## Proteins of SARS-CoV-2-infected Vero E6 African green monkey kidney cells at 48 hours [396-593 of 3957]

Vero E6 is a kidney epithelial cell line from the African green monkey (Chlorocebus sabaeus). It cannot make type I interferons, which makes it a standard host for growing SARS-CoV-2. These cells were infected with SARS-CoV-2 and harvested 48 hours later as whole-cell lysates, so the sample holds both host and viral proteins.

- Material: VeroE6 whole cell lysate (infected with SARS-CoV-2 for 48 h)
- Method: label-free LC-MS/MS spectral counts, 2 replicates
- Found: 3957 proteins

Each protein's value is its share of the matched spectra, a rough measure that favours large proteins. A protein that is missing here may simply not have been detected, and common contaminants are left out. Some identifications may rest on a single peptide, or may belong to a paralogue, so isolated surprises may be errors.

| rank | id | name | organism | amount (%) |
| --- | --- | --- | --- | --- |
| 396 | XP_008016322.1 | PREDICTED LETM1 and EF-hand domain-containing protein 1, mitochondrial isoform X1 | Chlorocebus sabaeus | 0.051 |
| 397 | XP_008005659.1 | PREDICTED prolyl endopeptidase isoform X1 | Chlorocebus sabaeus | 0.051 |
| 398 | XP_007991538.1 | PREDICTED cleavage and polyadenylation specificity factor subunit 5 | Chlorocebus sabaeus | 0.051 |
| 399 | YP_009725300.1 |  | Severe acute respiratory syndrome coronavirus 2 | 0.051 |
| 400 | XP_007993188.1 | PREDICTED tubulin beta-4A chain | Chlorocebus sabaeus | 0.051 |
| 401 | XP_007993540.1 | PREDICTED 60S acidic ribosomal protein P2 | Chlorocebus sabaeus | 0.05 |
| 402 | XP_008009706.1 | PREDICTED leucine-rich repeat-containing protein 59 | Chlorocebus sabaeus | 0.05 |
| 403 | XP_007986031.1 | PREDICTED tryptophan--tRNA ligase, cytoplasmic isoform X1 | Chlorocebus sabaeus | 0.05 |
| 404 | XP_008016778.1 | PREDICTED DNA replication licensing factor MCM7 isoform X1 | Chlorocebus sabaeus | 0.05 |
| 405 | XP_008002872.1 | PREDICTED sarcoplasmic\endoplasmic reticulum calcium ATPase 2 isoform X1 | Chlorocebus sabaeus | 0.049 |
| 406 | XP_007962942.1 | PREDICTED ATP-dependent RNA helicase DDX18 | Chlorocebus sabaeus | 0.049 |
| 407 | XP_007975778.1 | PREDICTED ATP synthase F(0) complex subunit B1, mitochondrial isoform X1 | Chlorocebus sabaeus | 0.049 |
| 408 | XP_008002437.1 | PREDICTED ubiquitin-conjugating enzyme E2 N | Chlorocebus sabaeus | 0.049 |
| 409 | XP_007993817.1 | PREDICTED isoaspartyl peptidase\L-asparaginase | Chlorocebus sabaeus | 0.049 |
| 410 | XP_007961369.1 | PREDICTED inorganic pyrophosphatase | Chlorocebus sabaeus | 0.049 |
| 411 | XP_008000321.1 | PREDICTED LOW QUALITY PROTEIN aldo-keto reductase family 1 member C1 homolog | Chlorocebus sabaeus | 0.049 |
| 412 | XP_007977630.1 | PREDICTED proteasome subunit beta type-2 isoform X1 | Chlorocebus sabaeus | 0.049 |
| 413 | XP_008009184.1 | PREDICTED 26S proteasome non-ATPase regulatory subunit 11 | Chlorocebus sabaeus | 0.048 |
| 414 | XP_007965932.1 | PREDICTED histone H2A.J | Chlorocebus sabaeus | 0.048 |
| 415 | XP_008016656.1 | PREDICTED procollagen-lysine,2-oxoglutarate 5-dioxygenase 3 isoform X1 | Chlorocebus sabaeus | 0.048 |
| 416 | XP_007988844.1 | PREDICTED DNA-(apurinic or apyrimidinic site) lyase | Chlorocebus sabaeus | 0.048 |
| 417 | XP_007997539.1 | PREDICTED NADH dehydrogenase [ubiquinone] iron-sulfur protein 3, mitochondrial | Chlorocebus sabaeus | 0.048 |
| 418 | XP_008015484.1 | PREDICTED cytoplasmic FMR1-interacting protein 1 isoform X1 | Chlorocebus sabaeus | 0.048 |
| 419 | XP_008012171.1 | PREDICTED asparagine--tRNA ligase, cytoplasmic | Chlorocebus sabaeus | 0.047 |
| 420 | XP_007987155.1 | PREDICTED importin-9 isoform X1 | Chlorocebus sabaeus | 0.047 |
| 421 | XP_007983351.1 | PREDICTED actin-related protein 2\3 complex subunit 4 isoform X1 | Chlorocebus sabaeus | 0.047 |
| 422 | XP_007959032.1 | PREDICTED KDEL motif-containing protein 1 isoform X1 | Chlorocebus sabaeus | 0.047 |
| 423 | XP_008008308.1 | PREDICTED eukaryotic translation initiation factor 5A-1 isoform X1 | Chlorocebus sabaeus | 0.047 |
| 424 | XP_007994441.1 | PREDICTED DNA damage-binding protein 1 | Chlorocebus sabaeus | 0.047 |
| 425 | XP_008010733.1 | PREDICTED synaptic vesicle membrane protein VAT-1 homolog isoform X1 | Chlorocebus sabaeus | 0.047 |
| 426 | XP_007976082.1 | PREDICTED calponin-3 isoform X2 | Chlorocebus sabaeus | 0.047 |
| 427 | XP_007972668.1 | PREDICTED small nuclear ribonucleoprotein Sm D1 | Chlorocebus sabaeus | 0.047 |
| 428 | XP_007993445.1 | PREDICTED heterogeneous nuclear ribonucleoprotein U-like protein 2 isoform X1 | Chlorocebus sabaeus | 0.047 |
| 429 | XP_008009046.1 | PREDICTED peroxisomal sarcosine oxidase isoform X1 | Chlorocebus sabaeus | 0.047 |
| 430 | XP_007998758.1 | PREDICTED DNA replication licensing factor MCM4 | Chlorocebus sabaeus | 0.047 |
| 431 | XP_007970085.1 | PREDICTED eukaryotic translation initiation factor 4 gamma 1 isoform X1 | Chlorocebus sabaeus | 0.046 |
| 432 | XP_008001693.1 | PREDICTED heterogeneous nuclear ribonucleoprotein A1 isoform X2 | Chlorocebus sabaeus | 0.046 |
| 433 | XP_008003075.1 | PREDICTED phosphatidylethanolamine-binding protein 1 isoform X1 | Chlorocebus sabaeus | 0.046 |
| 434 | XP_008004306.1 | PREDICTED coatomer subunit beta | Chlorocebus sabaeus | 0.046 |
| 435 | XP_008017582.1 | PREDICTED creatine kinase B-type | Chlorocebus sabaeus | 0.046 |
| 436 | XP_007959499.1 | PREDICTED threonine--tRNA ligase, cytoplasmic isoform X1 | Chlorocebus sabaeus | 0.046 |
| 437 | XP_007971336.1 | PREDICTED beta-actin-like protein 2 | Chlorocebus sabaeus | 0.046 |
| 438 | XP_007991210.1 | PREDICTED sterol-4-alpha-carboxylate 3-dehydrogenase, decarboxylating | Chlorocebus sabaeus | 0.046 |
| 439 | XP_007982978.1 | PREDICTED pyruvate dehydrogenase E1 component subunit beta, mitochondrial | Chlorocebus sabaeus | 0.046 |
| 440 | XP_007958517.1 | PREDICTED translationally-controlled tumor protein | Chlorocebus sabaeus | 0.046 |
| 441 | XP_007977142.1 | PREDICTED alcohol dehydrogenase | Chlorocebus sabaeus | 0.046 |
| 442 | XP_008017770.1 | PREDICTED rab GDP dissociation inhibitor alpha | Chlorocebus sabaeus | 0.046 |
| 443 | XP_007979362.1 | PREDICTED splicing factor 3A subunit 3 | Chlorocebus sabaeus | 0.046 |
| 444 | XP_007980180.1 | PREDICTED LOW QUALITY PROTEIN 60S ribosomal protein L4-like | Chlorocebus sabaeus | 0.045 |
| 445 | XP_008015997.1 | PREDICTED cytosol aminopeptidase | Chlorocebus sabaeus | 0.045 |
| 446 | XP_007968532.1 | PREDICTED poly(rC)-binding protein 1 | Chlorocebus sabaeus | 0.045 |
| 447 | XP_007992896.1 | PREDICTED AP-3 complex subunit delta-1 | Chlorocebus sabaeus | 0.045 |
| 448 | XP_007969081.1 | PREDICTED serine\arginine-rich splicing factor 7 isoform X1 | Chlorocebus sabaeus | 0.044 |
| 449 | XP_008010166.1 | PREDICTED proteasome subunit alpha type-7 | Chlorocebus sabaeus | 0.044 |
| 450 | XP_007982265.1 | PREDICTED microtubule-associated protein 4 isoform X3 | Chlorocebus sabaeus | 0.044 |
| 451 | XP_008009920.1 | PREDICTED galactokinase | Chlorocebus sabaeus | 0.044 |
| 452 | XP_008011095.1 | PREDICTED proteasome subunit beta type-3 | Chlorocebus sabaeus | 0.044 |
| 453 | XP_008010320.1 | PREDICTED 26S protease regulatory subunit 8 isoform X1 | Chlorocebus sabaeus | 0.044 |
| 454 | XP_007987347.1 | PREDICTED nucleoprotein TPR | Chlorocebus sabaeus | 0.044 |
| 455 | XP_007979667.1 | PREDICTED drebrin-like protein isoform X1 | Chlorocebus sabaeus | 0.044 |
| 456 | XP_008017830.1 | PREDICTED LOW QUALITY PROTEIN 60S ribosomal protein L3-like | Chlorocebus sabaeus | 0.044 |
| 457 | XP_007974078.1 | PREDICTED hsc70-interacting protein | Chlorocebus sabaeus | 0.044 |
| 458 | XP_007997024.1 | PREDICTED electrogenic sodium bicarbonate cotransporter 1 isoform X1 | Chlorocebus sabaeus | 0.044 |
| 459 | XP_008007038.1 | PREDICTED plastin-1 isoform X1 | Chlorocebus sabaeus | 0.043 |
| 460 | XP_007987612.1 | PREDICTED calcyclin-binding protein isoform X1 | Chlorocebus sabaeus | 0.043 |
| 461 | XP_007975747.1 | PREDICTED F-actin-capping protein subunit alpha-1 | Chlorocebus sabaeus | 0.043 |
| 462 | XP_007970122.1 | PREDICTED AP-2 complex subunit mu isoform X2 | Chlorocebus sabaeus | 0.043 |
| 463 | XP_007979382.1 | PREDICTED heterogeneous nuclear ribonucleoprotein R | Chlorocebus sabaeus | 0.043 |
| 464 | XP_007958560.1 | PREDICTED S-formylglutathione hydrolase | Chlorocebus sabaeus | 0.043 |
| 465 | YP_009724391.1 | ORF3a protein | Severe acute respiratory syndrome coronavirus 2 | 0.043 |
| 466 | XP_007981951.1 | PREDICTED catenin beta-1 isoform X1 | Chlorocebus sabaeus | 0.043 |
| 467 | XP_007998089.1 | PREDICTED ATP-binding cassette sub-family E member 1 | Chlorocebus sabaeus | 0.043 |
| 468 | XP_007981379.1 | PREDICTED single-stranded DNA-binding protein, mitochondrial isoform X1 | Chlorocebus sabaeus | 0.042 |
| 469 | XP_007999981.1 | PREDICTED elongation factor 1-delta isoform X6 | Chlorocebus sabaeus | 0.042 |
| 470 | XP_007976496.1 | PREDICTED cystathionine gamma-lyase isoform X1 | Chlorocebus sabaeus | 0.042 |
| 471 | XP_007965372.1 | PREDICTED peptidyl-prolyl cis-trans isomerase FKBP4 | Chlorocebus sabaeus | 0.042 |
| 472 | XP_007997378.1 | PREDICTED estradiol 17-beta-dehydrogenase 11 isoform X1 | Chlorocebus sabaeus | 0.042 |
| 473 | XP_007992591.1 | PREDICTED ubiquitin thioesterase OTUB1 | Chlorocebus sabaeus | 0.042 |
| 474 | XP_008016093.1 | PREDICTED WD repeat-containing protein 1 | Chlorocebus sabaeus | 0.041 |
| 475 | XP_007971665.1 | PREDICTED histone H1.3 | Chlorocebus sabaeus | 0.041 |
| 476 | XP_007992925.1 | PREDICTED atlastin-3 isoform X1 | Chlorocebus sabaeus | 0.041 |
| 477 | XP_008003977.1 | PREDICTED surfeit locus protein 4 | Chlorocebus sabaeus | 0.041 |
| 478 | XP_007997180.1 | PREDICTED annexin A3 | Chlorocebus sabaeus | 0.041 |
| 479 | XP_007961236.1 | PREDICTED casein kinase II subunit alpha isoform X1 | Chlorocebus sabaeus | 0.041 |
| 480 | XP_007982263.1 | PREDICTED microtubule-associated protein 4 isoform X1 | Chlorocebus sabaeus | 0.041 |
| 481 | XP_007997232.1 | PREDICTED heterogeneous nuclear ribonucleoprotein D0 isoform X1 | Chlorocebus sabaeus | 0.041 |
| 482 | XP_007985820.1 | PREDICTED cytochrome b-c1 complex subunit 2, mitochondrial | Chlorocebus sabaeus | 0.041 |
| 483 | XP_007980660.1 | PREDICTED 26S protease regulatory subunit 7 | Chlorocebus sabaeus | 0.041 |
| 484 | XP_007970032.1 | PREDICTED insulin-like growth factor 2 mRNA-binding protein 2 isoform X1 | Chlorocebus sabaeus | 0.041 |
| 485 | XP_007973231.1 | PREDICTED ubiquitin fusion degradation protein 1 homolog isoform X1 | Chlorocebus sabaeus | 0.04 |
| 486 | XP_008012973.1 | PREDICTED glucosamine-6-phosphate isomerase 1 | Chlorocebus sabaeus | 0.04 |
| 487 | XP_008008169.1 | PREDICTED mitochondrial 2-oxoglutarate\malate carrier protein isoform X1 | Chlorocebus sabaeus | 0.04 |
| 488 | XP_008009528.1 | PREDICTED serine\arginine-rich splicing factor 1 | Chlorocebus sabaeus | 0.04 |
| 489 | XP_007973846.1 | PREDICTED eukaryotic translation initiation factor 3 subunit D | Chlorocebus sabaeus | 0.04 |
| 490 | XP_007977137.1 | PREDICTED nuclear autoantigenic sperm protein isoform X1 | Chlorocebus sabaeus | 0.04 |
| 491 | XP_007969810.1 | PREDICTED RNA-binding protein 39 | Chlorocebus sabaeus | 0.04 |
| 492 | XP_007980454.1 | PREDICTED sorcin isoform X1 | Chlorocebus sabaeus | 0.04 |
| 493 | XP_007962713.1 | PREDICTED delta-1-pyrroline-5-carboxylate synthase | Chlorocebus sabaeus | 0.04 |
| 494 | XP_008003572.1 | PREDICTED methionine--tRNA ligase, cytoplasmic-like | Chlorocebus sabaeus | 0.039 |
| 495 | XP_008011960.1 | PREDICTED cytosolic non-specific dipeptidase | Chlorocebus sabaeus | 0.039 |
| 496 | XP_007999719.1 | PREDICTED protein FAM49B isoform X1 | Chlorocebus sabaeus | 0.039 |
| 497 | XP_007980753.1 | PREDICTED dihydrolipoyl dehydrogenase, mitochondrial | Chlorocebus sabaeus | 0.039 |
| 498 | XP_007963048.1 | PREDICTED aspartate--tRNA ligase, cytoplasmic | Chlorocebus sabaeus | 0.039 |
| 499 | XP_007992611.1 | PREDICTED 60S ribosomal protein L13 | Chlorocebus sabaeus | 0.039 |
| 500 | XP_007985476.1 | PREDICTED dihydrolipoyllysine-residue succinyltransferase component of 2-oxoglutarate dehydrogenase complex, mitochondrial | Chlorocebus sabaeus | 0.039 |
| 501 | XP_007981179.1 | PREDICTED bisphosphoglycerate mutase | Chlorocebus sabaeus | 0.039 |
| 502 | XP_007995490.1 | PREDICTED calmodulin | Chlorocebus sabaeus | 0.039 |
| 503 | XP_007964160.1 | PREDICTED elongation factor 1-beta | Chlorocebus sabaeus | 0.039 |
| 504 | XP_007997238.1 | PREDICTED heterogeneous nuclear ribonucleoprotein D-like isoform X1 | Chlorocebus sabaeus | 0.039 |
| 505 | XP_008014041.1 | PREDICTED cytochrome c oxidase subunit 5A, mitochondrial | Chlorocebus sabaeus | 0.039 |
| 506 | XP_007961105.1 | PREDICTED voltage-dependent anion-selective channel protein 2 isoform X1 | Chlorocebus sabaeus | 0.039 |
| 507 | XP_008019752.1 | PREDICTED glutathione synthetase | Chlorocebus sabaeus | 0.039 |
| 508 | XP_008007920.1 | PREDICTED coatomer subunit beta' | Chlorocebus sabaeus | 0.039 |
| 509 | XP_007978461.1 | PREDICTED aflatoxin B1 aldehyde reductase member 4 | Chlorocebus sabaeus | 0.039 |
| 510 | XP_007968896.1 | PREDICTED DNA mismatch repair protein Msh6 isoform X1 | Chlorocebus sabaeus | 0.039 |
| 511 | XP_008001555.1 | PREDICTED eukaryotic translation initiation factor 4B isoform X1 | Chlorocebus sabaeus | 0.039 |
| 512 | XP_007980348.1 | PREDICTED cyclin-dependent kinase 6 | Chlorocebus sabaeus | 0.039 |
| 513 | XP_007988860.1 | PREDICTED RNA-binding protein FUS isoform X1 | Chlorocebus sabaeus | 0.039 |
| 514 | XP_007994910.1 | PREDICTED delta(3,5)-Delta(2,4)-dienoyl-CoA isomerase, mitochondrial | Chlorocebus sabaeus | 0.039 |
| 515 | XP_007994449.1 | PREDICTED SUMO-activating enzyme subunit 2 isoform X1 | Chlorocebus sabaeus | 0.039 |
| 516 | XP_007967512.1 | PREDICTED endoplasmic reticulum metallopeptidase 1 | Chlorocebus sabaeus | 0.039 |
| 517 | XP_007973352.1 | PREDICTED transcription factor BTF3 isoform X1 | Chlorocebus sabaeus | 0.038 |
| 518 | XP_007994770.1 | PREDICTED pre-mRNA-processing factor 19 | Chlorocebus sabaeus | 0.038 |
| 519 | XP_008013534.1 | PREDICTED sideroflexin-1 isoform X1 | Chlorocebus sabaeus | 0.038 |
| 520 | XP_007963855.1 | PREDICTED glutaminase kidney isoform, mitochondrial isoform X1 | Chlorocebus sabaeus | 0.038 |
| 521 | XP_007997575.1 | PREDICTED histone H2A.Z | Chlorocebus sabaeus | 0.038 |
| 522 | XP_007963326.1 | PREDICTED 26S proteasome non-ATPase regulatory subunit 14 | Chlorocebus sabaeus | 0.038 |
| 523 | XP_008008760.1 | PREDICTED protein flightless-1 homolog isoform X1 | Chlorocebus sabaeus | 0.038 |
| 524 | XP_008009889.1 | PREDICTED peroxisomal acyl-coenzyme A oxidase 1 isoform X1 | Chlorocebus sabaeus | 0.038 |
| 525 | XP_008008473.1 | PREDICTED phosphoribosylformylglycinamidine synthase | Chlorocebus sabaeus | 0.038 |
| 526 | XP_008017132.1 | PREDICTED proliferating cell nuclear antigen | Chlorocebus sabaeus | 0.038 |
| 527 | XP_007983648.1 | PREDICTED protein transport protein Sec61 subunit alpha isoform 1 | Chlorocebus sabaeus | 0.038 |
| 528 | XP_007992107.1 | PREDICTED nuclear transport factor 2 isoform X1 | Chlorocebus sabaeus | 0.038 |
| 529 | XP_008007479.1 | PREDICTED 60S ribosomal protein L15 | Chlorocebus sabaeus | 0.038 |
| 530 | XP_007987284.1 | PREDICTED calpain-1 catalytic subunit isoform X2 | Chlorocebus sabaeus | 0.038 |
| 531 | XP_007990927.1 | PREDICTED glypican-4 | Chlorocebus sabaeus | 0.038 |
| 532 | XP_007994006.1 | PREDICTED ubiquitin-60S ribosomal protein L40 isoform X1 | Chlorocebus sabaeus | 0.038 |
| 533 | XP_007984735.1 | PREDICTED protein transport protein Sec23A isoform X1 | Chlorocebus sabaeus | 0.038 |
| 534 | XP_007968290.1 | PREDICTED hexokinase-2 | Chlorocebus sabaeus | 0.037 |
| 535 | XP_007980565.1 | PREDICTED guanine nucleotide-binding protein G(i) subunit alpha-1 isoform X1 | Chlorocebus sabaeus | 0.037 |
| 536 | XP_007972250.1 | PREDICTED 60S ribosomal protein L17 | Chlorocebus sabaeus | 0.037 |
| 537 | XP_007980019.1 | PREDICTED chromobox protein homolog 3 isoform X1 | Chlorocebus sabaeus | 0.037 |
| 538 | XP_008000563.1 | PREDICTED ras suppressor protein 1 isoform X1 | Chlorocebus sabaeus | 0.037 |
| 539 | XP_007960525.1 | PREDICTED voltage-dependent anion-selective channel protein 3 isoform X1 | Chlorocebus sabaeus | 0.037 |
| 540 | XP_007975393.1 | PREDICTED proteasome subunit beta type-4 | Chlorocebus sabaeus | 0.037 |
| 541 | YP_009725298.1 |  | Severe acute respiratory syndrome coronavirus 2 | 0.037 |
| 542 | XP_008005314.1 | PREDICTED ethylmalonyl-CoA decarboxylase isoform X1 | Chlorocebus sabaeus | 0.037 |
| 543 | XP_007963986.1 | PREDICTED basic leucine zipper and W2 domain-containing protein 1 isoform X1 | Chlorocebus sabaeus | 0.037 |
| 544 | XP_008015732.1 | PREDICTED 60S ribosomal protein L6 | Chlorocebus sabaeus | 0.037 |
| 545 | XP_008011470.1 | PREDICTED rho GDP-dissociation inhibitor 1 isoform X2 | Chlorocebus sabaeus | 0.037 |
| 546 | XP_007970634.1 | PREDICTED exportin-5 isoform X1 | Chlorocebus sabaeus | 0.037 |
| 547 | XP_007972115.1 | PREDICTED uncharacterized protein LOC103222373 | Chlorocebus sabaeus | 0.037 |
| 548 | XP_008008493.1 | PREDICTED myosin-10 isoform X4 | Chlorocebus sabaeus | 0.037 |
| 549 | XP_008006008.1 | PREDICTED eukaryotic translation initiation factor 3 subunit F | Chlorocebus sabaeus | 0.037 |
| 550 | XP_007963045.1 | PREDICTED DNA replication licensing factor MCM6 | Chlorocebus sabaeus | 0.037 |
| 551 | XP_007977793.1 | PREDICTED eukaryotic translation initiation factor 3 subunit I | Chlorocebus sabaeus | 0.037 |
| 552 | XP_007991573.1 | PREDICTED nuclear pore complex protein Nup93 isoform X1 | Chlorocebus sabaeus | 0.037 |
| 553 | XP_007999217.1 | PREDICTED copine-3 | Chlorocebus sabaeus | 0.037 |
| 554 | XP_008009018.1 | PREDICTED 60S ribosomal protein L23a | Chlorocebus sabaeus | 0.037 |
| 555 | XP_007999302.1 | PREDICTED estradiol 17-beta-dehydrogenase 12 | Chlorocebus sabaeus | 0.037 |
| 556 | XP_007981063.1 | PREDICTED transportin-3 isoform X1 | Chlorocebus sabaeus | 0.036 |
| 557 | XP_007999597.1 | PREDICTED eukaryotic translation initiation factor 3 subunit H | Chlorocebus sabaeus | 0.036 |
| 558 | XP_007995554.1 | PREDICTED alpha-soluble NSF attachment protein | Chlorocebus sabaeus | 0.036 |
| 559 | XP_008000944.1 | PREDICTED eukaryotic translation initiation factor 3 subunit M | Chlorocebus sabaeus | 0.036 |
| 560 | XP_008012410.1 | PREDICTED peroxisomal multifunctional enzyme type 2 | Chlorocebus sabaeus | 0.036 |
| 561 | XP_007963546.1 | PREDICTED calcium-binding mitochondrial carrier protein Aralar1 isoform X1 | Chlorocebus sabaeus | 0.036 |
| 562 | XP_007970921.1 | PREDICTED lactoylglutathione lyase | Chlorocebus sabaeus | 0.036 |
| 563 | XP_008007994.1 | PREDICTED LOW QUALITY PROTEIN unconventional myosin-Ic | Chlorocebus sabaeus | 0.036 |
| 564 | XP_007985510.1 | PREDICTED transmembrane emp24 domain-containing protein 10 | Chlorocebus sabaeus | 0.036 |
| 565 | XP_007983111.1 | PREDICTED succinyl-CoA ligase | Chlorocebus sabaeus | 0.036 |
| 566 | XP_007978447.1 | PREDICTED F-actin-capping protein subunit beta isoform X2 | Chlorocebus sabaeus | 0.036 |
| 567 | XP_008011360.1 | PREDICTED eukaryotic initiation factor 4A-III | Chlorocebus sabaeus | 0.036 |
| 568 | XP_007974200.1 | PREDICTED tubulin--tyrosine ligase-like protein 12 isoform X1 | Chlorocebus sabaeus | 0.036 |
| 569 | XP_007994433.1 | PREDICTED xaa-Pro dipeptidase | Chlorocebus sabaeus | 0.036 |
| 570 | XP_007966402.1 | PREDICTED ras-related protein Rab-14 | Chlorocebus sabaeus | 0.036 |
| 571 | XP_007964258.1 | PREDICTED isocitrate dehydrogenase | Chlorocebus sabaeus | 0.036 |
| 572 | XP_007978188.1 | PREDICTED chloride intracellular channel protein 4 | Chlorocebus sabaeus | 0.035 |
| 573 | XP_007999645.1 | PREDICTED LOW QUALITY PROTEIN multifunctional protein ADE2-like | Chlorocebus sabaeus | 0.035 |
| 574 | XP_007976135.1 | PREDICTED 60S ribosomal protein L5 isoform X1 | Chlorocebus sabaeus | 0.035 |
| 575 | XP_007993440.1 | PREDICTED dynamin-2 isoform X1 | Chlorocebus sabaeus | 0.035 |
| 576 | XP_008009856.1 | PREDICTED phosphoribosyl pyrophosphate synthase-associated protein 1 isoform X1 | Chlorocebus sabaeus | 0.035 |
| 577 | XP_007965612.1 | PREDICTED ubiquitin carboxyl-terminal hydrolase 5 isoform X1 | Chlorocebus sabaeus | 0.035 |
| 578 | XP_007991019.1 | PREDICTED RNA-binding motif protein, X chromosome isoform X1 | Chlorocebus sabaeus | 0.035 |
| 579 | XP_007981458.1 | PREDICTED glutathione S-transferase kappa 1 | Chlorocebus sabaeus | 0.035 |
| 580 | XP_007961370.1 | PREDICTED GTP-binding protein SAR1a | Chlorocebus sabaeus | 0.035 |
| 581 | XP_008012754.1 | PREDICTED eukaryotic peptide chain release factor subunit 1 | Chlorocebus sabaeus | 0.035 |
| 582 | XP_007997103.1 | PREDICTED general vesicular transport factor p115 isoform X1 | Chlorocebus sabaeus | 0.035 |
| 583 | XP_007970186.1 | PREDICTED fragile X mental retardation syndrome-related protein 1 isoform X1 | Chlorocebus sabaeus | 0.035 |
| 584 | XP_008017126.1 | PREDICTED 40S ribosomal protein S19 | Chlorocebus sabaeus | 0.035 |
| 585 | XP_007973739.1 | PREDICTED 14-3-3 protein eta isoform X2 | Chlorocebus sabaeus | 0.035 |
| 586 | XP_008014885.1 | PREDICTED myelin expression factor 2 isoform X1 | Chlorocebus sabaeus | 0.035 |
| 587 | XP_007963628.1 | PREDICTED metaxin-2 isoform X1 | Chlorocebus sabaeus | 0.035 |
| 588 | XP_007984763.1 | PREDICTED nodal modulator 1 isoform X1 | Chlorocebus sabaeus | 0.035 |
| 589 | XP_007978776.1 | PREDICTED TAR DNA-binding protein 43 | Chlorocebus sabaeus | 0.035 |
| 590 | XP_007968217.1 | PREDICTED S-adenosylmethionine synthase isoform type-2 | Chlorocebus sabaeus | 0.035 |
| 591 | XP_007978367.1 | PREDICTED heterochromatin protein 1-binding protein 3 isoform X1 | Chlorocebus sabaeus | 0.035 |
| 592 | XP_007978458.1 | PREDICTED aflatoxin B1 aldehyde reductase member 2 isoform X1 | Chlorocebus sabaeus | 0.035 |
| 593 | XP_007972041.1 | PREDICTED leukocyte elastase inhibitor isoform X1 | Chlorocebus sabaeus | 0.035 |